# Chlordecone in the presence of bafilomycin A1 in differentiated human HepaRG cells

Bafilomycin A1 inhibits the vacuolar ATPase, which blocks lysosomal acidification and therefore lysosomal and autophagic protein degradation. HepaRG hepatocyte-like cells were given 10 nM bafilomycin A1 for 24 h, either with or without 5 µM of the organochlorine pesticide chlordecone. The comparison isolates the effect of chlordecone when lysosomal degradation is blocked.

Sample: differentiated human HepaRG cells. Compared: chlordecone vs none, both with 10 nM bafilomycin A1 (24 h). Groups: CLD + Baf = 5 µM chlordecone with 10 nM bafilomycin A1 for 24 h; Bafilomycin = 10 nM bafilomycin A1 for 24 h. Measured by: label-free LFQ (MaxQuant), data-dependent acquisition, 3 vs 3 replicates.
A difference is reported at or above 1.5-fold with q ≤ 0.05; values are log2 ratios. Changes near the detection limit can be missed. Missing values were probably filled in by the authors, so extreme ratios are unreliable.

Of 1825 proteins tested, 1 was higher and 4 lower in “CLD + Baf” than in “Bafilomycin”.

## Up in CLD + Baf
CYP51A1 Lanosterol 14-alpha demethylase [Q16850]; +1.1, q=0.03

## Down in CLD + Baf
SEPTIN9 Septin-9 [Q9UHD8]; -1.2, q=0.01
SEPTIN7 Septin-7 [Q16181]; -1.2, q=0.01
SEPTIN2 Septin-2 [Q15019]; -0.7, q=0.01
SEPTIN11 Septin-11 [Q9NVA2]; -0.6, q=0.04

Even with lysosomal acidification blocked, SEPTIN2, SEPTIN7, SEPTIN9 and SEPTIN11 are lower with chlordecone, and CYP51A1 is higher. This suggests that the septin loss does not depend on lysosomal degradation.